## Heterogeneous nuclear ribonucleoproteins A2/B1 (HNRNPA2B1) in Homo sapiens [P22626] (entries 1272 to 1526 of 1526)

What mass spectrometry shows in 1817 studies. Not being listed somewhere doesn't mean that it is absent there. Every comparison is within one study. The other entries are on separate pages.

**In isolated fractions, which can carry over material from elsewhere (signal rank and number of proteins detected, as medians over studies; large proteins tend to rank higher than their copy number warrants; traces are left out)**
KOPN-8 cells, cell surface [no. 370 of 2100 (1 study)]
SEM cells, cell surface [no. 390 of 2400 (1 study)]
HCT116 cells, cytoplasm [no. 440 of 3000 (2 studies, 160 to 720)]
HEK293T cells, mitochondria [no. 450 of 2800 (2 studies, 130 to 770)]
neuroblastoma xenograft, plasma membrane [no. 550 of 4300 (1 study)]
angular gyrus, Sarkosyl-soluble fraction [no. 550 of 4000 (1 study)]
fibroblasts, organelles (Homo sapiens with Murine respirovirus) [no. 710 of 6700 (1 study)]
BEAS-2B cells, cytoplasm [no. 540 of 3800 (1 study)]
iPSC-derived astrocytes, extracellular vesicles (Homo sapiens with JC polyomavirus) [no. 530 of 3600 (1 study)]
trophectoderm stem cells, nanovesicles [no. 400 of 2100 (1 study)]
HEK293 cells, polysome fractions 9-10 [no. 490 of 2900 (1 study)]
HIPEC cells, extracellular vesicles (Homo sapiens with Human betaherpesvirus 5) [no. 440 of 2300 (1 study)]
white matter, extracellular vesicles [no. 570 of 3500 (1 study)]
primary NK cells, extracellular vesicles [no. 400 of 1700 (1 study)]
liver, RIPA-soluble fraction [no. 460 of 2200 (1 study)]
myoblasts, membranes [no. 530 of 3000 (1 study)]
SK-OV-3 cells, extracellular vesicles [no. 330 of 1200 (1 study)]
fibroblasts, cytosol [no. 770 of 6100 (1 study)]
K562 cells, extracellular vesicles [no. 410 of 1700 (2 studies, 280 to 540)]
HEK293T cells, extracellular vesicles [no. 480 of 2300 (4 studies, 330 to 640)]
K562 cells, mitochondria [no. 560 of 3100 (1 study)]
SH-SY5Y cells, mitochondria [no. 550 of 3000 (1 study)]
myeloma plasma cells, cell surface [no. 460 of 2000 (1 study)]
DOK cells, migrasomes [no. 500 of 2300 (1 study)]
HIPEC cells, extracellular vesicles [no. 500 of 2200 (1 study)]
virions (Human betaherpesvirus 5 with Homo sapiens) [no. 450 of 1800 (1 study)]
U2OS cells, mitochondrial membranes [no. 650 of 3600 (1 study)]
hippocampus, lysis buffer extract [no. 740 of 4300 (1 study)]
frontal cortex, aggregate-depleted supernatant [no. 440 of 1500 (1 study)]
HF-TERT fibroblasts, cell surface (Homo sapiens with human cytomegalovirus) [no. 470 of 1700 (1 study)]
TOM-1 cells, cell surface [no. 560 of 2300 (1 study)]
blood plasma, depleted of abundant proteins [no. 500 of 1800 (2 studies, 360 to 630)]
hippocampus, RIPA buffer extract [no. 760 of 4200 (1 study)]
iPSC-derived astrocytes, extracellular vesicles [no. 710 of 3600 (1 study)]
MDA-MB-231 cells, mitochondria [no. 570 of 2100 (1 study)]
metastatic melanoma tissue, extracellular vesicles [no. 970 of 6000 (1 study)]
skin, amyloid fibril extract [no. 540 of 1900 (1 study)]
MIA PaCa-2 cells, soluble fraction [no. 580 of 2000 (1 study)]
MCF-12F cells, mitochondria [no. 610 of 2100 (1 study)]
plasma cells, cell surface [no. 910 of 3500 (1 study)]
fibroblasts, mitochondria-enriched membranes [no. 870 of 3100 (1 study)]
spinal cord, synaptoneurosomes [no. 1200 of 5500 (1 study)]

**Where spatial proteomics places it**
nucleus [NCI-H1568 cells, NCI-H1975 cells, NCI-H2009 cells, NCI-H727 cells, MRC-5 cells, fibroblasts, U2OS cells, liver, HEK293 cells, SGBS adipocytes, SGBS preadipocytes, THP-1 cells, HCT116 cells, CFBE41o- cells]

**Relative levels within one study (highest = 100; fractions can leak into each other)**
hCMEC/D3 cells crude membranes 100, HBMEC/ciB cells crude membranes 78, hCMEC/D3 cells plasma membrane 50, HBMEC/ciB cells plasma membrane 42
embryoid bodies 100, embryonic stem cells 99, foreskin fibroblasts 56
HEL92.1.7 cells 100, OCI-AML2 cells 95, SET-2 cells 91, PL-21 cells 90, down to HL-60 cells 47
embryonic stem cells 100, 2102Ep cells 82, foreskin fibroblasts 48
cerebral cortex 100, striatum 72, lateral ganglionic eminence 63, medial ganglionic eminence 62, down to spinal cord 32
PNT2 cells membranes 100, SK-BR-3 cells membranes 63, Caco-2 cells membranes 19
fractions of trophectoderm stem cells: whole 100, nanovesicles 37, extracellular vesicles 8
stromal vascular fraction 100, white adipose tissue 53, adipocytes 40
MIA PaCa-2 cells 100, SW1990 cells 94, Panc 10.05 cells 66, AsPC-1 cells 59, down to HPAC cells 51
bone marrow reticulocytes 100, reticulocytes 41
gastric tumor tissue immune cells 100, gastric tumor tissue 54, gastric tumor stroma 44
fractions of neural stem cells: nucleus 100, cytosol 25, whole 22
fractions of HEK293T cells: microsomes 100, whole 59, REEP5-positive ER membrane vesicles 12
fractions of HEK293T cells: microsomes 100, whole 61, SEC61b-positive ER membrane vesicles 27
fractions of aorta: whole extract 100, anion exchange late peak 15, anion exchange early peak 7
fractions of MDA-MB-231 cells: small extracellular vesicles 100, blebbisomes 90, large extracellular vesicles 69, motile vesicles 39

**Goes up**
albumin-depleted amniotic fluid from pregnant women | about 31-33 weeks vs about 20 weeks of gestation | 1.5-fold (n=7)
primary human brain astrocytes cultured from healthy cortical tissue | HIV-1 and SARS-CoV-2 co-infection vs mock | 1.5-fold (n=3)
large extracellular vesicles isolated from blood plasma of healthy adults | 7 days storage vs immediate processing, citrate tube | quantified only in Citrate 7 d (n=3)
high-abundance-protein-depleted serum from adult humans | COVID-19 patients vs healthy controls | 1.5-fold (n=7)
human bone marrow reticulocytes vs human circulating reticulocytes isolated from peripheral blood | bone marrow (immature) reticulocytes vs circulating reticulocytes | 2.4-fold (n=4)
extracellular vesicles released by primary human brain microvascular endothelial cells grown in culture | 50 µM morphine (24 h) vs untreated | 1.6-fold (n=3)
extracellular vesicles released by primary human brain microvascular endothelial cells grown in culture | 100 µM morphine (24 h) vs untreated | 1.9-fold (n=3)
cerebrospinal fluid from human patients | subarachnoid hemorrhage vs control | 2.3-fold (n=4)
human cultured cells | cysteine vs untreated | 1.6-fold (n=3)
mitochondria isolated from human HEK293 cells | GTPBP8 knockout vs wild type | 1.6-fold (n=3)
differentiated human HepaRG liver cells | 10 µM tebufenpyrad vs DMSO control, 24 h | 1.6-fold (n=3)
polysomes isolated from human Huh7 cells | poliovirus (4 h) vs mock | 3-fold (n=3)
induced hepatocytes differentiated from human iPSCs in culture vs human induced pluripotent stem cells | induced hepatocytes vs iPSCs, both control | 1.6-fold (n=5)
human iPSC-derived NGN2-induced glial-free excitatory neurons (igNeurons) differentiated from iPSCs | 9 days of differentiation vs undifferentiated iPSCs | 2.4-fold (n=3)
infrarenal abdominal aorta tissue from human adults | aneurysm tissue without thrombus vs control aorta | 1.5-fold (n=5)
small extracellular vesicles from the supernatant of human iPSC-derived astrocytes | JC polyomavirus infection (day 21) vs mock infection | 2.7-fold (n=4)
small extracellular vesicles from the supernatant of human iPSC-derived astrocytes | JC polyomavirus infection (day 28) vs mock infection | 2.5-fold (n=4)
small extracellular vesicles from the supernatant of human iPSC-derived astrocytes | TNFα and IL-1β stimulation (14 days) vs unstimulated | 3.3-fold (n=5)
human KOLF2.1J iPSCs differentiated into neurons in culture | day 7 of neuronal differentiation vs undifferentiated iPSCs | 1.7-fold (n=5)
human NGN3-inducible iPSC-derived neurons (NGN3m line) differentiated in culture | day 3 vs day 0 of doxycycline-induced NGN3 differentiation | 1.7-fold (n=3)
human NGN3-inducible iPSC-derived neurons (NGN3m line) differentiated in culture | day 5 vs day 0 of doxycycline-induced NGN3 differentiation | 2.4-fold (n=3)
formalin-fixed paraffin-embedded kidney transplant biopsies from patients | polyomavirus BK nephropathy vs stable graft function control | 3.6-fold (n=5, technical repeats)
surgically resected lung tissue from lung adenocarcinoma patients | lung adenocarcinoma vs matched adjacent normal lung | 3.8-fold (n=22)
human MCF-7 breast cancer cells FACS-sorted from 3D spheroids | co-culture with neural progenitor cells vs spheroids alone | 1.4-fold (n=4)
formalin-fixed paraffin-embedded pancreas tissue from people | acinar cell carcinoma vs normal | 1.7-fold (n=9)
formalin-fixed paraffin-embedded pancreas tissue from people | pancreatoblastoma vs normal | 2-fold (n=9)
conditioned medium of human pancreatic stellate cells | crenolanib vs PDGFB | 1.9-fold (n=3)
human PaTu-8988T pancreatic cancer cells | 5 uM brequinar (24 h) vs DMSO | 1.3-fold (n=3)
single human PC3 prostate cancer cells | cisplatin-induced drug-resistant cells vs parental | 2.8-fold (n=72)
patient-derived SU-DIPGXIII diffuse midline glioma cells | FB23-2 (8 µM, 24 h) vs DMSO | 2-fold (n=3)
culture supernatant of human U937 cells | TNF plus Smac mimetic plus IDN-6556 (7 h) vs untreated | 1.9-fold (n=4)

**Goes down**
human A549 lung carcinoma cells (lysate) | actinomycin D + nutlin-3a vs untreated | 1.6-fold (n=3)
angular gyrus of human brain, sarkosyl-insoluble fraction | Alzheimer's disease vs age-matched controls | 1.8-fold (n=44)
primary B cells isolated from human peripheral blood and cultured | EBV infection (4 days) vs uninfected | 1.5-fold (n=3)
primary B cells isolated from human peripheral blood and cultured | EBV infection (7 days) vs uninfected | 1.5-fold (n=3)
primary B cells isolated from human peripheral blood and cultured | EBV infection (14 days) vs uninfected | 1.6-fold (n=3)
primary B cells isolated from human peripheral blood and cultured | EBV infection (28 days) vs uninfected | 1.5-fold (n=3)
brain tissue from human donors | c9+FTLD-TDP vs healthy control | 2.5-fold (n=10)
primary human brain microvascular endothelial cells | paraquat (100 µM, 24 h) vs untreated | 1.5-fold (n=3)
human Calu-3 cells | SARS-CoV-2 infection (24 h) vs mock | 1.3-fold (n=3)
chronically stimulated human primary CD8+ T cells expanded in culture | TWS119 (7 µmol/L) vs DMSO | 1.6-fold (n=3)
human cerebral organoids derived from stem cells | day 70 vs day 0 of differentiation | 1.4-fold (n=4)
human cerebral organoids derived from stem cells | day 120 vs day 0 of differentiation | 1.6-fold (n=4)
10-week cortical organoids differentiated from human induced pluripotent stem cells vs human induced pluripotent stem cells (UCLiOO017-A-1 line) | cortical organoids (BrainPhys medium) vs undifferentiated iPSCs | 1.6-fold (n=3)
conditioned medium of human DiFi colorectal cancer cells | 3D bioreactor vs 2D plate culture, supermeres | 5.5-fold (n=3)
serum-free conditioned medium (secretome) of human DLD1 colorectal cancer cells | TXNIP knockout vs non-targeting control | 2.2-fold (n=3)
frontal cortex tissue homogenates from human donors | cerebral amyloid angiopathy vs non-demented controls (Braak 0-3) | 1.9-fold (n=5)
urea-soluble insoluble fraction of human HEK293 cells transfected with huntingtin exon 1 constructs | Httex1 72Q-GFP vs GFP alone | 1.6-fold (n=3)
lysosomes purified from human HEK293T cells | LYSET knockout vs wild type | 1.8-fold (n=3)
human induced pluripotent stem cells undergoing hepatogenic differentiation | day 12 of HC3X differentiation vs day 0 undifferentiated | 1.7-fold (n=4)
human induced pluripotent stem cells undergoing hepatogenic differentiation | day 20 of HC3X differentiation vs day 0 undifferentiated | 2.1-fold (n=4)
human hTERT RPE-1 retinal pigment epithelial cells | ionizing radiation-induced senescence vs proliferating cells | 2-fold (n=4)
human hiPSC-derived Ngn2-induced neurons vs human hiPSCs | Ngn2-induced neurons (18 days) vs hiPSCs | 1.7-fold (n=2)
human H9 embryonic stem cell-derived induced neurons at day 20 of differentiation | ATG12 knockout vs wild type | 1.4-fold (n=4)
human iPSC-derived cardiomyocytes | day 60 vs day 5 of maturation, cTnC D65A mutant | 1.5-fold (n=3)
human Ff-I01 iPSCs differentiated into hepatocyte-like cells in 2D culture | day 21 of differentiation vs day 0 iPSCs | 1.9-fold (n=3)
lysosomes isolated by Lyso-IP from human K562 CRISPRi cells (total lysosomal extract) | MYLIP knockdown vs non-targeting control | 1.8-fold (n=3)
lysosomes isolated by Lyso-IP from human K562 CRISPRi cells (total lysosomal extract) | ATP6V1E1 knockdown vs non-targeting control | 2.2-fold (n=3)
immortalized human KM155C25 skeletal muscle satellite cells | differentiation day 3 (72 h) vs proliferating myoblasts (day -1) | 1.5-fold (n=3)
immortalized human KM155C25 skeletal muscle satellite cells | differentiation day 4 (96 h) vs proliferating myoblasts (day -1) | 1.6-fold (n=3)
RIPA-soluble protein fraction of human liver tissue | severe alcohol-related hepatitis vs healthy liver | 2.2-fold (n=11)
human LNCaP prostate cancer cells vs human RWPE-1 benign prostate epithelial cells | LNCaP prostate cancer cells vs benign RWPE-1 cells, both in MEM | 1.9-fold (n=3)
membrane proteins from human lung adenocarcinoma cell lines | CL1-5 cell line vs CL1-0 cell line | 3.5-fold (n=3)
monocyte-derived myeloid cells from healthy human blood donors vs monocytes from healthy human blood donors | M1 macrophages vs monocytes | 1.6-fold (n=3)
monocyte-derived myeloid cells from healthy human blood donors vs monocytes from healthy human blood donors | M2 macrophages vs monocytes | 1.7-fold (n=3)
human MDA-MB-231 breast cancer cells | palbociclib (7 days) vs DMSO, in serum-containing medium | 1.8-fold (n=2)
human MDA-MB-231 breast cancer cells | palbociclib (7 days) vs DMSO, serum-free medium for the last 24 h | 1.7-fold (n=3)
human MDA-MB-435 cells | CPYPP (10 µM, 24 h) vs untreated | 1.7-fold (n=2)
human iPSC-derived patterned motor neurons | differentiation time point 10 vs time point 1 | 2-fold (n=2)
immortalized human skeletal muscle cells (7304.1 line) in differentiation medium vs immortalized human skeletal muscle cells (7304.1 line) in proliferation medium | differentiation medium vs proliferation medium | 1.7-fold (n=3)
human PC3 prostate cancer cells vs human RWPE-1 benign prostate epithelial cells | PC3 prostate cancer cells vs benign RWPE-1 cells, both in MEM | 1.8-fold (n=3)
human ReNcell neural stem cells differentiated into neurons | day 18 vs day 0 of neuronal induction, 2D culture | 1.4-fold (n=2)
right ventricular myocardium of human hearts | HFrEF without right ventricular dysfunction vs non-failing donor hearts | 1.7-fold (n=10)
DNA-cross-linked proteins purified (PxP) from human RPE1 cells | 6 h recovery vs no recovery after 1.75 mM formaldehyde, wild type | 3.9-fold (n=3)
full-thickness skin biopsies from leg wounds of healthy older adults | 2 days after wounding vs 1 day after wounding | 1.3-fold (n=14)
human SK-N-BE2 neuroblastoma cells | VZV infection (48 h) vs uninfected | 1.8-fold (n=12)
formalin-fixed paraffin-embedded testis biopsies from men with azoospermia | Sertoli cell only syndrome vs obstructive azoospermia with normal spermatogenesis | 1.6-fold (n=9)
human U1 promonocytic cells latently infected with HIV-1 | DON plus prostratin vs untreated | 1.4-fold (n=3)
decalcified lumbar vertebral cancellous bone from human cadavers | osteoblastic vs osteolytic prostate cancer bone metastasis | 1.6-fold (n=14)
human WI-38 fibroblast cells | aging vs control | 2-fold

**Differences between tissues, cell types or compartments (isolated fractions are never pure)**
Homo sapiens | embryonal carcinoma cells vs foreskin fibroblasts | 1.8-fold higher (n=3)
Homo sapiens | primary adipocytes vs stromal vascular fraction | 2.4-fold lower (n=7)
guanidine-HCl extracts of thoracic aortic aneurysm tissue from patients | anion exchange late peak vs protein extract | 5-fold lower (n=4)
guanidine-HCl extracts of thoracic aortic aneurysm tissue from patients | anion exchange early peak vs protein extract | 14-fold lower (n=3)
guanidine-HCl extracts of thoracic aortic aneurysm tissue from patients | heparin cation exchange peak vs protein extract | 2.9-fold higher (n=4)
Homo sapiens culture medium | CAF secretome vs colorectal cancer cell secretome | 1.5-fold lower (n=9)
Homo sapiens CD4+ T cells | nucleus vs cytosol, resting cells | 7.9-fold higher (n=3)
Homo sapiens | artery vs adjacent parenchyma, non-demented control | 1.7-fold higher (n=4)
cortical brain tissue of healthy adult humans | isolated cerebral vessels vs bulk cortical tissue | 2.3-fold higher (n=4)
Homo sapiens cultured cells | nucleus vs cytoplasm in mock-infected cells | 61-fold higher (n=4)
conditioned medium of human DiFi colorectal cancer cells | supermeres vs extracellular vesicle pellet, 2D culture | 7.1-fold higher (n=3)
conditioned medium of human DiFi colorectal cancer cells | exomeres vs extracellular vesicle pellet, 3D culture | quantified only in EV pellet 3D (n=3)
conditioned medium of human DiFi colorectal cancer cells | supermeres vs extracellular vesicle pellet, 3D culture | 7.6-fold lower (n=3)
Homo sapiens | embryonic stem cells vs foreskin fibroblasts | 2.1-fold higher (n=3)
Homo sapiens | foreskin fibroblasts vs H9 embryonic stem cells | 1.7-fold lower (n=3)
Homo sapiens | foreskin fibroblasts vs HS980 embryonic stem cells | 1.5-fold lower (n=3)
Homo sapiens foreskin fibroblasts | nuclear vs cytoplasmic fraction, mock-infected | 2.8-fold higher (n=3)
Homo sapiens hCMEC/D3 cells | plasma membrane vs crude membrane in hCMEC/D3 cells | 2.2-fold lower (n=3)
Homo sapiens HEK293 cells | plasma membrane vs whole cell lysate | 24-fold lower (n=3)
Homo sapiens HEK293F cells | nuclear fraction vs cytoplasmic fraction | 28-fold higher (n=4)
Homo sapiens | HUVECs vs iPSCs | 2.1-fold lower (n=3)
Homo sapiens iPSC-derived cortical neurons | neurites vs somata, wild-type ZNF804A | 2.3-fold lower (n=5)
extracellular vesicles from conditioned medium of human Jurkat cells | 30,000 g pellet vs 10,000 g pellet | 1.7-fold lower (n=3)
extracellular vesicles from conditioned medium of human Jurkat cells | 100,000 g pellet vs 10,000 g pellet | 2.2-fold lower (n=3)
sorted cells of the IDH1-mutant astrocytoma-derived line LGG275 after growth factor withdrawal | CD44-negative GLAST-negative oligodendrocyte-like cells vs CD44-positive GLAST-positive astrocyte-like cells | 1.6-fold higher (n=3)
Homo sapiens | low-density vs normal-density neutrophils, both from G-CSF-treated donors | 1.5-fold higher (n=6)
extracellular vesicles from human MDA-MB-231 breast cancer cells | MoVes vs small EVs | 2.5-fold lower (n=3)
human neural stem cells | nucleus vs whole cell input | 4-fold higher (n=4)
human neural stem cells | nucleus vs cytosol | 4-fold higher (n=4)
Homo sapiens | stroma vs tumor epithelium | 2.2-fold lower (n=15)
Homo sapiens | SCC-25 cells vs HSC-6 cells | 1.6-fold lower (n=3)
formalin-fixed paraffin-embedded mid-gestation human fetal brain tissue (14-16 gestational weeks) | spinal cord vs cerebral cortex | 3.1-fold lower (n=6)
human SW480 colorectal cancer cells | small extracellular vesicles vs cell lysate | 52-fold lower (n=3)
human SW480 colorectal cancer cells | large extracellular vesicles vs cell lysate | 43-fold lower (n=3)
human SW480 colorectal cancer cells | small membrane-bound remnants vs cell lysate | 6.8-fold lower (n=3)
human SW620 colorectal cancer cells | small extracellular vesicles vs cell lysate | 76-fold lower (n=3)
human SW620 colorectal cancer cells | large extracellular vesicles vs cell lysate | 11-fold lower (n=3)
human SW620 colorectal cancer cells | small membrane-bound remnants vs cell lysate | 3.5-fold lower (n=3)
Homo sapiens trophectoderm stem cells | extruded nanovesicles vs whole cell lysate | 3-fold lower (n=5)
Homo sapiens trophectoderm stem cells | extracellular vesicles vs whole cell lysate | 12-fold lower (n=6)
Homo sapiens | whole adipose tissue vs stromal vascular fraction | 1.8-fold lower (n=7)

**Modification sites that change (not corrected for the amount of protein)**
K59 acetylation (P22626): human HAP1 cells | MS-275 (3 µM, 24 h) vs untreated | 1.4-fold higher (n=3)
S102 phosphorylation (P22626): human MM.1S multiple myeloma cells | 18 nM carfilzomib (24 h) vs DMSO | 38-fold higher (n=3)
S189 phosphorylation (P22626): human MIA PaCa-2 pancreatic cancer cells | MRTX1257 (24 h) vs DMSO | 1.9-fold higher (n=4)
S198 phosphorylation (P22626): human pancreatic ductal adenocarcinoma cells | copanlisib (24 h) vs vehicle control (24 h) | 2-fold higher (n=3)
S198 phosphorylation (P22626): human pancreatic ductal adenocarcinoma cells | copanlisib plus subasumstat (24 h) vs vehicle control (24 h) | 2-fold higher (n=3)
S212 phosphorylation (P22626): human HaCaT cells | 10% serum (10 min) vs untreated | 14-fold higher (n=4)
S212 phosphorylation (P22626): human foreskin fibroblast HFF-1 cells | monkeypox virus infection (24 h) vs mock | quantified only in MPXV 24 h (n=5)
S212 phosphorylation (P22626): human Jurkat T cells | activation for 15 min vs unstimulated | 1.8-fold lower (n=3)
S212 phosphorylation (P22626): human Jurkat T cells | activation for 6 h vs unstimulated | 1.6-fold lower (n=3)
S212 phosphorylation (P22626): human OVCAR5 ovarian cancer cells | cisplatin for 24 h vs untreated, V5 control cells | 1.8-fold lower (n=4)
S212 phosphorylation (P22626): human OVCAR5 ovarian cancer cells | cisplatin for 24 h vs untreated, V5-CT45 cells | 1.9-fold lower (n=4)
S212 phosphorylation (P22626): human PANC-1 pancreatic carcinoma cells | vvDD-IL2 vaccinia virus infection vs mock | 3.4-fold higher (n=4)
S212 phosphorylation (P22626): human retinal pigment epithelial cells | USP7 inhibitor (2 h) vs untreated | 3.2-fold lower (n=3)
S212 phosphorylation (P22626): human retinal pigment epithelial cells | USP7 inhibitor (4 h) vs untreated | 2.3-fold lower (n=2)
S212 phosphorylation (P22626): human retinal pigment epithelial cells | okadaic acid vs untreated | 2.1-fold lower (n=3)
S212 phosphorylation (P22626): human RPE-1 retinal pigment epithelial cells | DYRK1A(WT)-SFB overexpression vs parental | 1.8-fold lower (n=4)
S212 phosphorylation (P22626): human RPE-1 retinal pigment epithelial cells | kinase-dead DYRK1A(K188R)-SFB vs wild-type DYRK1A-SFB overexpression | 1.6-fold higher (n=4)
S225 phosphorylation (P22626): human RPE-1 retinal pigment epithelial cells | DYRK1A(WT)-SFB overexpression vs parental | 1.4-fold lower (n=4)
S225 phosphorylation (P22626): human U251 glioblastoma cells | 10 µM L41 (72 h) vs untreated | 1.7-fold higher (n=4)
S231 phosphorylation (P22626): human PANC-1 pancreatic carcinoma cells | vvDD-IL2 vaccinia virus infection vs mock | 2.5-fold higher (n=4)
S231 phosphorylation (P22626): human retinal pigment epithelial cells | okadaic acid vs untreated | 1.8-fold higher (n=3)
S231 phosphorylation (P22626): human SW837 colorectal cancer cells | MRTX1257 (72 h) vs DMSO | 1.7-fold lower (n=4)
S236 phosphorylation (P22626): human PANC-1 pancreatic carcinoma cells | vvDD-IL2 vaccinia virus infection vs mock | 1.7-fold higher (n=4)
S236 phosphorylation (P22626): human pancreatic ductal adenocarcinoma cells | copanlisib plus subasumstat (24 h) vs vehicle control (24 h) | 2.1-fold higher (n=3)
S236 phosphorylation (P22626): human retinal pigment epithelial cells | USP7 inhibitor (2 h) vs untreated | 1.6-fold higher (n=3)
S236 phosphorylation (P22626): human retinal pigment epithelial cells | USP7 inhibitor (4 h) vs untreated | 2.2-fold higher (n=2)
S236 phosphorylation (P22626): human retinal pigment epithelial cells | okadaic acid vs untreated | 2.7-fold higher (n=3)
S236 phosphorylation (P22626): human RPE-1 retinal pigment epithelial cells | DYRK1A(WT)-SFB overexpression vs parental | 2.2-fold lower (n=4)
S236 phosphorylation (P22626): human RPE-1 retinal pigment epithelial cells | kinase-dead DYRK1A(K188R)-SFB vs wild-type DYRK1A-SFB overexpression | 1.7-fold higher (n=4)
S259 phosphorylation (P22626): human 5637 bladder cancer cells | hypoxia and glucose deprivation vs normoxia and glucose-replete | 18-fold lower (n=3)
S259 phosphorylation (P22626): human BE(2)-C MYCN-amplified neuroblastoma cells | MitoQ vs untreated | 3.3-fold lower (n=3)
S259 phosphorylation (P22626): human BE(2)-C MYCN-amplified neuroblastoma cells | vincristine vs untreated | 1.9-fold higher (n=3)
S259 phosphorylation (P22626): human HCT116 cells | Salmonella infection (2 h) vs uninfected | 2.1-fold lower (n=3)
S259 phosphorylation (P22626): human HCT116 cells | Salmonella infection for 2 h vs 30 min | 1.6-fold lower (n=3)
S259 phosphorylation (P22626): human MIA PaCa-2 pancreatic cancer cells | MRTX1257 (24 h) vs DMSO | 1.6-fold lower (n=4)
S259 phosphorylation (P22626): human MM.1S multiple myeloma cells | 18 nM carfilzomib (24 h) vs DMSO | 8.1-fold lower (n=3)
S259 phosphorylation (P22626): human PANC-1 pancreatic carcinoma cells | vvDD-IL2 vaccinia virus infection vs mock | 1.4-fold lower (n=4)
S259 phosphorylation (P22626): human SW837 colorectal cancer cells | MRTX1257 (72 h) vs DMSO | 1.5-fold lower (n=4)
S259 phosphorylation (P22626): human T24 bladder cancer cells | hypoxia and glucose deprivation vs normoxia and glucose-replete | 3.3-fold lower (n=3)
S318 phosphorylation (P22626): human PANC-1 pancreatic carcinoma cells | vvDD-IL2 vaccinia virus infection vs mock | 2.7-fold higher (n=4)
S318 phosphorylation (P22626): human retinal pigment epithelial cells | USP7 inhibitor (2 h) vs untreated | 2-fold lower (n=3)
S318 phosphorylation (P22626): human retinal pigment epithelial cells | USP7 inhibitor (4 h) vs untreated | 2-fold lower (n=2)
S324 phosphorylation (P22626): human MIA PaCa-2 pancreatic cancer cells | MRTX1257 (24 h) vs DMSO | 1.7-fold higher (n=4)
S324 phosphorylation (P22626): human OVCAR-8 ovarian cancer cells | brigatinib (2.5 µM, 24 h) vs untreated | 2.5-fold lower (n=3)
S324 phosphorylation (P22626): human PANC-1 pancreatic carcinoma cells | vvDD-IL2 vaccinia virus infection vs mock | 1.7-fold higher (n=4)
S324 phosphorylation (P22626): human retinal pigment epithelial cells | USP7 inhibitor (2 h) vs untreated | 1.5-fold lower (n=3)
S324 phosphorylation (P22626): human RPE-1 retinal pigment epithelial cells | DYRK1A(WT)-SFB overexpression vs parental | 2-fold lower (n=4)
S324 phosphorylation (P22626): human RPE-1 retinal pigment epithelial cells | kinase-dead DYRK1A(K188R)-SFB vs wild-type DYRK1A-SFB overexpression | 1.5-fold higher (n=4)
S324 phosphorylation (P22626): human SW-480 colorectal adenocarcinoma cells | LB-100 (4 µM, 12 h) vs untreated | 1.6-fold higher (n=4)
S341 phosphorylation (P22626): human BE(2)-C MYCN-amplified neuroblastoma cells | vincristine vs untreated | 2.7-fold higher (n=3)
S341 phosphorylation (P22626): human foreskin fibroblast HFF-1 cells | monkeypox virus infection (24 h) vs mock | quantified only in MPXV 24 h (n=5)
S341 phosphorylation (P22626): human OVCAR5 ovarian cancer cells | cisplatin for 24 h vs untreated, V5 control cells | quantified only in V5 untreated (n=4)
S341 phosphorylation (P22626): human PANC-1 pancreatic carcinoma cells | vvDD-IL2 vaccinia virus infection vs mock | 1.9-fold higher (n=4)
S341 phosphorylation (P22626): human SW837 colorectal cancer cells | MRTX1257 (72 h) vs DMSO | 1.6-fold higher (n=4)
S344 phosphorylation (P22626): human BE(2)-C MYCN-amplified neuroblastoma cells | vincristine vs untreated | 2.4-fold higher (n=3)
S344 phosphorylation (P22626): human PANC-1 pancreatic carcinoma cells | vvDD-IL2 vaccinia virus infection vs mock | 2.4-fold higher (n=4)
S344 phosphorylation (P22626): human U251 glioblastoma cells | 10 µM L41 (72 h) vs untreated | 1.8-fold higher (n=4)
S85 phosphorylation (P22626): human MIA PaCa-2 pancreatic cancer cells | MRTX1257 (24 h) vs DMSO | 1.4-fold lower (n=4)
S85 phosphorylation (P22626): human OVCAR5 ovarian cancer cells | cisplatin for 24 h vs untreated, V5-CT45 cells | 3.3-fold lower (n=4)
S85 phosphorylation (P22626): human pluripotent stem cells differentiating into cerebral organoids | 4 days vs 0 min of differentiation | 1.3-fold higher (n=4)
S85 phosphorylation (P22626): human pluripotent stem cells differentiating into cerebral organoids | 8 days vs 0 min of differentiation | 1.4-fold higher (n=4)
T140 phosphorylation (P22626): human pancreatic ductal adenocarcinoma cells | copanlisib (24 h) vs vehicle control (24 h) | 2.4-fold higher (n=3)
T140 phosphorylation (P22626): human pancreatic ductal adenocarcinoma cells | copanlisib plus subasumstat (24 h) vs vehicle control (24 h) | 2.5-fold higher (n=3)
T159 phosphorylation (P22626): human pancreatic ductal adenocarcinoma cells | copanlisib plus subasumstat (24 h) vs vehicle control (24 h) | 1.9-fold higher (n=3)
T159 phosphorylation (P22626): human SW-480 colorectal adenocarcinoma cells | LB-100 (4 µM, 12 h) vs untreated | 1.8-fold higher (n=4)
T176 phosphorylation (P22626): human HEL erythroleukemia cells carrying JAK2 V617F | YBX1 shRNA knockdown vs non-targeting shRNA | 3.6-fold higher (n=4)
T4 phosphorylation (P22626): human HaCaT cells | 10% serum (10 min) vs untreated | 23-fold higher (n=4)
T4 phosphorylation (P22626): human HCT116 cells | Salmonella infection (30 min) vs uninfected | 1.9-fold lower (n=3)
Y174 tyrosine phosphorylation (P22626): human TMD8 B-cell lymphoma cells | CSK inhibitor (120 min) vs DMSO | 1.6-fold lower (n=3)
Y234 phosphorylation (P22626): human BL-2 Burkitt lymphoma cells | 30 min anti-IgM stimulation vs unstimulated, both with DMSO solvent | 1.6-fold higher (n=2)
Y331 phosphorylation (P22626): human ACHN kidney cancer cells with RICTOR shRNA vs human ACHN kidney cancer cells with scrambled shRNA | RICTOR shRNA vs scrambled shRNA, both after ionizing irradiation | 10-fold lower (n=4)
Y336 phosphorylation (P22626): human BE(2)-C MYCN-amplified neuroblastoma cells | vincristine vs untreated | 3.1-fold higher (n=3)
Y336 phosphorylation (P22626): human PANC-1 pancreatic carcinoma cells | vvDD-IL2 vaccinia virus infection vs mock | 1.9-fold higher (n=4)
Y336 phosphorylation (P22626): human SW620 colorectal carcinoma cells | regorafenib, selumetinib, vemurafenib and GDC-0994 combination vs vehicle | 1.7-fold higher (n=2)
Y347 phosphorylation (P22626): human SW620 colorectal carcinoma cells | regorafenib, selumetinib, vemurafenib and GDC-0994 combination vs vehicle | 1.7-fold higher (n=2)